Proteasome subunit beta (LOC100779240) in Glycine max

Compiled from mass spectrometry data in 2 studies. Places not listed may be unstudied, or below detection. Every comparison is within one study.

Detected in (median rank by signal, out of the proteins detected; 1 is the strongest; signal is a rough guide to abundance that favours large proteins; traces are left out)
- tofu; no. 440 of 1300 (1 study)
- miso (microbial community with Glycine max); no. 540 of 1200 (1 study)
- leaf; no. 750 of 1900 (1 study)